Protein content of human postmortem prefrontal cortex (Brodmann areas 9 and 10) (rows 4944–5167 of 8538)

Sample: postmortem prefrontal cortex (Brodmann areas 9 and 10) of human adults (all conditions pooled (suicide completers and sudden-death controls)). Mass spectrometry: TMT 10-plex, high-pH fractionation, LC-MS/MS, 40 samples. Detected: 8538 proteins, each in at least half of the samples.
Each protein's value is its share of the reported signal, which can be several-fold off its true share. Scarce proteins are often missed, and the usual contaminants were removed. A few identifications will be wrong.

symbol	protein id	description	share (ppm)	seen in
GTF2F2	P13984	General transcription factor IIF subunit 2	21	40/40
GRK3	P35626	G protein-coupled receptor kinase 3	21	40/40
COMMD6	Q7Z4G1	COMM domain-containing protein 6	21	40/40
FAM91A1	Q658Y4	Protein FAM91A1	21	40/40
CUL7	Q14999	Cullin-7	21	40/40
SMYD2	Q9NRG4	N-lysine methyltransferase SMYD2	21	40/40
ST7	Q9NRC1	Suppressor of tumorigenicity 7 protein	21	40/40
KANK2	Q63ZY3	KN motif and ankyrin repeat domain-containing protein 2	21	40/40
XRN2	Q9H0D6	5'-3' exoribonuclease 2	21	40/40
KLHL42	Q9P2K6	Kelch-like protein 42	21	40/40
GTPBP10	A4D1E9	GTP-binding protein 10	21	40/40
WDR59	Q6PJI9	GATOR2 complex protein WDR59	21	40/40
CYBC1	Q9BQA9	Cytochrome b-245 chaperone 1	21	40/40
SLC6A15	Q9H2J7	Sodium-dependent neutral amino acid transporter B(0)AT2	21	40/40
KPNA4	O00629	Importin subunit alpha-3	21	40/40
GATAD2B	Q8WXI9	Transcriptional repressor p66-beta	21	40/40
HACL1	Q9UJ83	2-hydroxyacyl-CoA lyase 1	21	40/40
ABCC5	O15440	ATP-binding cassette sub-family C member 5	21	40/40
TGFBI	Q15582	Transforming growth factor-beta-induced protein ig-h3	21	40/40
SCG5	P05408	Neuroendocrine protein 7B2	21	40/40
E9PCH4	E9PCH4	Rap guanine nucleotide exchange factor 6	21	40/40
RBBP5	Q15291	Retinoblastoma-binding protein 5	20	40/40
STEAP2	Q8NFT2	Metalloreductase STEAP2	20	40/40
JAGN1	Q8N5M9	Protein jagunal homolog 1	20	40/40
GDAP2	Q9NXN4	Ganglioside-induced differentiation-associated protein 2	20	40/40
SMIM12	Q96EX1	Small integral membrane protein 12	20	40/40
CDH12	P55289	Cadherin-12	20	40/40
NECAP2	Q9NVZ3	Adaptin ear-binding coat-associated protein 2	20	40/40
PNKD	Q8N490	Probable thioesterase PNKD	20	40/40
EPM2A	O95278	Laforin	20	40/40
YBX1	H0Y449	Nuclease-sensitive element-binding protein 1	20	40/40
TSPO	P30536	Translocator protein	20	40/40
PPBP	P02775	Platelet basic protein	20	40/40
GTPBP3	Q969Y2	5-taurinomethyluridine-[tRNA] synthase subunit GTPB3, mitochondrial	20	40/40
OPA3	Q9H6K4	Optic atrophy 3 protein	20	40/40
C1QB	P02746	Complement C1q subcomponent subunit B	20	40/40
RFK	Q969G6	Riboflavin kinase	20	40/40
HMGCLL1	Q8TB92	3-hydroxy-3-methylglutaryl-CoA lyase, cytoplasmic	20	40/40
CCDC28A	Q8IWP9	Coiled-coil domain-containing protein 28A	20	40/40
KCNJ3	P48549	G protein-activated inward rectifier potassium channel 1	20	40/40
CARHSP1	Q9Y2V2	Calcium-regulated heat-stable protein 1	20	40/40
YJEFN3	A6XGL0	YjeF N-terminal domain-containing protein 3	20	40/40
RNF170	Q96K19	E3 ubiquitin-protein ligase RNF170	20	40/40
SEC24A	O95486	Protein transport protein Sec24A	20	40/40
RPE	Q96AT9	Ribulose-phosphate 3-epimerase	20	40/40
PLXNB3	Q9ULL4	Plexin-B3	20	40/40
FBXO22	Q8NEZ5	F-box only protein 22	20	40/40
SLC25A51	Q9H1U9	Mitochondrial nicotinamide adenine dinucleotide transporter SLC25A51	20	40/40
PRRC2B	Q5JSZ5	Protein PRRC2B	20	40/40
MRPS18A	Q9NVS2	Large ribosomal subunit protein mL66	20	40/40
FGFR2	P21802	Fibroblast growth factor receptor 2	20	40/40
RENBP	P51606	N-acylglucosamine 2-epimerase	20	40/40
ANKRD46	Q86W74	Ankyrin repeat domain-containing protein 46	20	40/40
FAM110B	Q8TC76	Protein FAM110B	20	40/40
CPOX	P36551	Oxygen-dependent coproporphyrinogen-III oxidase, mitochondrial	20	40/40
ABCB9	Q6P2Q0	ABCB9 protein	20	40/40
KCNA3	P22001	Potassium voltage-gated channel subfamily A member 3	20	40/40
CRNKL1	Q9BZJ0	Crooked neck-like protein 1	20	40/40
PLIN4	Q96Q06	Perilipin-4	20	40/40
LRRC49	Q8IUZ0	Leucine-rich repeat-containing protein 49	20	40/40
SLC7A8	Q9UHI5	Large neutral amino acids transporter small subunit 2	20	40/40
MPC1	A0A087WVZ0	Mitochondrial pyruvate carrier 1	20	40/40
ACOT11	Q8WXI4	Acyl-coenzyme A thioesterase 11	20	40/40
AKTIP	Q9H8T0	AKT-interacting protein	20	40/40
ARID1A	O14497	AT-rich interactive domain-containing protein 1A	20	40/40
PTPRG	P23470	Receptor-type tyrosine-protein phosphatase gamma	20	40/40
PHKG2	J3KNN3	Phosphorylase b kinase gamma catalytic chain, liver/testis isoform	20	40/40
PLCXD3	Q63HM9	PI-PLC X domain-containing protein 3	20	40/40
SLC66A2	Q8N2U9	Solute carrier family 66 member 2	20	40/40
TNFRSF21	O75509	Tumor necrosis factor receptor superfamily member 21	20	40/40
SPCS3	P61009	Signal peptidase complex subunit 3	20	40/40
ATXN3	F5H211	Ataxin-3	20	40/40
SPAG1	Q07617	Sperm-associated antigen 1	20	40/40
UBE2G2	P60604	Ubiquitin-conjugating enzyme E2 G2	20	40/40
LRFN3	Q9BTN0	Leucine-rich repeat and fibronectin type-III domain-containing protein 3	20	40/40
TMEM230	Q96A57	Transmembrane protein 230	20	40/40
IL6ST	P40189	Interleukin-6 receptor subunit beta	20	40/40
KBTBD3	Q8NAB2	Kelch repeat and BTB domain-containing protein 3	20	40/40
TMEM9	B1ALM5	Transmembrane protein 9	20	40/40
SHARPIN	Q9H0F6	Sharpin	20	40/40
PHYKPL	Q8IUZ5	5-phosphohydroxy-L-lysine phospho-lyase	20	40/40
SERPING1	E9PGN7	Plasma protease C1 inhibitor	20	40/40
TUSC2	O75896	Tumor suppressor candidate 2	20	40/40
PANX1	Q96RD7	Pannexin-1	20	40/40
ZSCAN18	Q8TBC5	Zinc finger and SCAN domain-containing protein 18	20	40/40
FBN1	P35555	Fibrillin-1	20	30/40
ELFN1	P0C7U0	Protein ELFN1	20	40/40
P2RY12	Q9H244	P2Y purinoceptor 12	20	40/40
MT-ND4	P03905	NADH-ubiquinone oxidoreductase chain 4	20	40/40
HMG20A	Q9NP66	High mobility group protein 20A	20	40/40
LPP	Q93052	Lipoma-preferred partner	20	40/40
MRTO4	Q9UKD2	mRNA turnover protein 4 homolog	20	40/40
AZGP1	P25311	Zinc-alpha-2-glycoprotein	20	40/40
NT5DC2	Q9H857	5'-nucleotidase domain-containing protein 2	20	40/40
RICTOR	Q6R327	Rapamycin-insensitive companion of mTOR	20	40/40
IP6K1	Q92551	Inositol hexakisphosphate kinase 1	20	40/40
DR1	Q01658	Protein Dr1	20	40/40
ST8SIA3	O43173	Alpha-N-acetylneuraminate alpha-2,8-sialyltransferase ST8SIA3	20	40/40
NEU3	Q9UQ49	Sialidase-3	20	40/40
CLGN	O14967	Calmegin	20	40/40
MON1B	Q7L1V2	Vacuolar fusion protein MON1 homolog B	20	40/40
TANGO2	Q6ICL3	Transport and Golgi organization protein 2 homolog	20	40/40
SSH2	F5H527	Protein phosphatase Slingshot homolog 2	20	40/40
CRPPA	A4D126	D-ribitol-5-phosphate cytidylyltransferase	20	40/40
FLRT1	Q9NZU1	Leucine-rich repeat transmembrane protein FLRT1	19	40/40
FRS3	O43559	Fibroblast growth factor receptor substrate 3	19	40/40
MB	P02144	Myoglobin	19	40/40
CDC42EP1	Q00587	Cdc42 effector protein 1	19	40/40
ZFAND1	Q8TCF1	AN1-type zinc finger protein 1	19	40/40
DNAJC10	Q8IXB1	DnaJ homolog subfamily C member 10	19	40/40
PDE10A	Q9Y233	cAMP and cAMP-inhibited cGMP 3',5'-cyclic phosphodiesterase 10A	19	40/40
IL1RAP	Q9NPH3	Interleukin-1 receptor accessory protein	19	40/40
PAPLN	O95428	Papilin	19	40/40
KCNN3	A0A087WYJ0	Small conductance calcium-activated potassium channel protein 3	19	40/40
AMZ2	Q86W34	Archaemetzincin-2	19	40/40
SMIM20	Q8N5G0	Small integral membrane protein 20	19	40/40
EML5	Q05BV3	Echinoderm microtubule-associated protein-like 5	19	40/40
BTAF1	O14981	TATA-binding protein-associated factor 172	19	40/40
BORCS8	Q96FH0	BLOC-1-related complex subunit 8	19	40/40
RBM12B	Q8IXT5	RNA-binding protein 12B	19	40/40
DSTYK	Q6XUX3	Dual serine/threonine and tyrosine protein kinase	19	40/40
DCAF11	Q8TEB1	DDB1- and CUL4-associated factor 11	19	40/40
BLOC1S2	Q6QNY1	Biogenesis of lysosome-related organelles complex 1 subunit 2	19	40/40
LSM8	O95777	U6 snRNA-associated Sm-like protein LSm8	19	40/40
ASPHD2	Q6ICH7	Aspartate beta-hydroxylase domain-containing protein 2	19	40/40
SREK1	Q8WXA9	Splicing regulatory glutamine/lysine-rich protein 1	19	40/40
DCAF1	Q9Y4B6	DDB1- and CUL4-associated factor 1	19	40/40
GJA9-MYCBP	A0A087WV05	Protein GJA9-MYCBP	19	40/40
DIXDC1	Q155Q3	Dixin	19	40/40
RBCK1	Q9BYM8	RanBP-type and C3HC4-type zinc finger-containing protein 1	19	40/40
BORCS7	Q96B45	BLOC-1-related complex subunit 7	19	40/40
K7N7A8	K7N7A8	Ubiquitin carboxyl-terminal hydrolase MINDY	19	40/40
FOXK2	Q01167	Forkhead box protein K2	19	40/40
SEPHS1	P49903	Selenide, water dikinase 1	19	40/40
MRS2	Q9HD23	Magnesium transporter MRS2 homolog, mitochondrial	19	40/40
PDE4A	P27815	3',5'-cyclic-AMP phosphodiesterase 4A	19	40/40
BBS2	Q9BXC9	BBSome complex member BBS2	19	40/40
GPR89B	P0CG08	Golgi pH regulator B	19	40/40
AFAP1	Q8N556	Actin filament-associated protein 1	19	40/40
NCBP2	P52298	Nuclear cap-binding protein subunit 2	19	40/40
SPG21	Q9NZD8	Maspardin	19	40/40
PNMA1	Q8ND90	Paraneoplastic antigen Ma1	19	40/40
PLD2	O14939	Phospholipase D2	19	40/40
MBD3	O95983	Methyl-CpG-binding domain protein 3	19	40/40
C7orf25	Q9BPX7	UPF0415 protein C7orf25	19	40/40
PGM5	Q15124	Phosphoglucomutase-like protein 5	19	40/40
MIGA2	Q7L4E1	Mitoguardin 2	19	40/40
PLSCR4	Q9NRQ2	Phospholipid scramblase 4	19	40/40
OSTM1	Q86WC4	Osteopetrosis-associated transmembrane protein 1	19	40/40
GTF3C4	Q9UKN8	General transcription factor 3C polypeptide 4	19	40/40
LONP2	Q86WA8	Lon protease homolog 2, peroxisomal	19	40/40
SOS2	Q07890	Son of sevenless homolog 2	19	40/40
NYAP2	Q9P242	Neuronal tyrosine-phosphorylated phosphoinositide-3-kinase adapter 2	19	40/40
FER	P16591	Tyrosine-protein kinase Fer	19	40/40
HDHD3	Q9BSH5	Haloacid dehalogenase-like hydrolase domain-containing protein 3	19	40/40
PDS5A	Q29RF7	Sister chromatid cohesion protein PDS5 homolog A	19	40/40
THTPA	Q9BU02	Thiamine-triphosphatase	19	40/40
SMG9	Q9H0W8	Nonsense-mediated mRNA decay factor SMG9	19	40/40
RRS1	Q15050	Ribosome biogenesis regulatory protein homolog	19	40/40
RAD21	O60216	Double-strand-break repair protein rad21 homolog	19	40/40
TNKS	O95271	Poly [ADP-ribose] polymerase tankyrase-1	19	40/40
SGCB	Q16585	Beta-sarcoglycan	19	40/40
ZNF207	X6R4W8	BUB3-interacting and GLEBS motif-containing protein ZNF207	19	40/40
SHMT1	P34896	Serine hydroxymethyltransferase, cytosolic	19	40/40
ANO6	Q4KMQ2	Anoctamin-6	19	40/40
APCS	P02743	Serum amyloid P-component	19	40/40
ARHGEF37	A1IGU5	Rho guanine nucleotide exchange factor 37	19	40/40
ADGRG1	Q9Y653	Adhesion G-protein coupled receptor G1	19	40/40
DDN	O94850	Dendrin	19	40/40
IFFO1	A0A087WZ16	Intermediate filament family orphan 1	19	40/40
PKP2	Q99959	Plakophilin-2	19	40/40
UBE2R2	Q712K3	Ubiquitin-conjugating enzyme E2 R2	19	40/40
LSM14A	Q8ND56	Protein LSM14 homolog A	19	40/40
UBE2D1	P51668	Ubiquitin-conjugating enzyme E2 D1	19	40/40
PDLIM7	Q9NR12	PDZ and LIM domain protein 7	19	40/40
CWF19L1	Q69YN2	CWF19-like protein 1	19	40/40
CCDC43	Q86WV7	CCDC43 protein	19	40/40
FERMT3	Q86UX7	Fermitin family homolog 3	19	40/40
CCSAP	Q6IQ19	Centriole, cilia and spindle-associated protein	19	40/40
TMEM70	Q9BUB7	Transmembrane protein 70, mitochondrial	19	40/40
MYH7B	A0A087X0T3	Myosin-7B	19	40/40
ABCA7	Q8IZY2	Phospholipid-transporting ATPase ABCA7	19	40/40
CPEB4	Q17RY0	Cytoplasmic polyadenylation element-binding protein 4	19	40/40
GGCX	P38435	Vitamin K-dependent gamma-carboxylase	19	40/40
ZNF622	Q969S3	Cytoplasmic 60S subunit biogenesis factor ZNF622	19	40/40
NDUFAF8	A1L188	NADH dehydrogenase [ubiquinone] 1 alpha subcomplex assembly factor 8	19	40/40
XYLB	O75191	Xylulose kinase	19	40/40
GDPD5	Q8WTR4	Glycerophosphodiester phosphodiesterase domain-containing protein 5	19	40/40
BRINP2	Q9C0B6	BMP/retinoic acid-inducible neural-specific protein 2	19	40/40
MTFMT	Q96DP5	Methionyl-tRNA formyltransferase, mitochondrial	19	40/40
RIMOC1	A6NDU8	RAB7A-interacting MON1-CCZ1 complex subunit 1	19	40/40
MAN2A2	P49641	Alpha-mannosidase 2x	19	40/40
PLEKHO1	Q53GL0	Pleckstrin homology domain-containing family O member 1	18	40/40
DNAJC2	Q99543	DnaJ homolog subfamily C member 2	18	40/40
TERF2	Q15554	Telomeric repeat-binding factor 2	18	40/40
SPAG7	O75391	Sperm-associated antigen 7	18	40/40
RAB39A	Q14964	Ras-related protein Rab-39A	18	40/40
SNX29	Q8TEQ0	Sorting nexin-29	18	40/40
RBM5	P52756	RNA-binding protein 5	18	40/40
NRSN1	Q8IZ57	Neurensin-1	18	40/40
HSD17B7	P56937	3-keto-steroid reductase/17-beta-hydroxysteroid dehydrogenase 7	18	40/40
TRPM3	Q9HCF6	Transient receptor potential cation channel subfamily M member 3	18	40/40
RAI14	Q9P0K7	Ankycorbin	18	40/40
PALMD	Q9NP74	Palmdelphin	18	40/40
STX10	O60499	Syntaxin-10	18	40/40
MRPL43	Q8N983	Large ribosomal subunit protein mL43	18	40/40
GALNS	P34059	N-acetylgalactosamine-6-sulfatase	18	40/40
POGLUT3	Q7Z4H8	Protein O-glucosyltransferase 3	18	40/40
WDR54	Q9H977	WD repeat-containing protein 54	18	40/40
ADISSP	Q9GZN8	Adipose-secreted signaling protein	18	40/40
TESPA1	A2RU30	Protein TESPA1	18	40/40
PCDHGA3	Q9Y5H0	Protocadherin gamma-A3	18	40/40
VSTM2A	B5MCX6	V-set and transmembrane domain-containing protein 2A	18	40/40
TCEAL1	Q15170	Transcription elongation factor A protein-like 1	18	40/40
SH3BP1	Q9Y3L3	SH3 domain-binding protein 1	18	40/40
SLC6A7	Q99884	Sodium-dependent proline transporter	18	40/40
LMAN2L	Q9H0V9	VIP36-like protein	18	40/40
DCUN1D3	Q8IWE4	DCN1-like protein 3	18	40/40
CLDN5	O00501	Claudin-5	18	40/40
AMACR	Q9UHK6	Alpha-methylacyl-CoA racemase	18	40/40
GALK2	Q01415	N-acetylgalactosamine kinase	18	40/40
DEPTOR	Q8TB45	DEP domain-containing mTOR-interacting protein	18	40/40
VKORC1L1	Q8N0U8	Vitamin K epoxide reductase complex subunit 1-like protein 1	18	40/40
THEM4	Q5T1C6	Acyl-coenzyme A thioesterase THEM4	18	40/40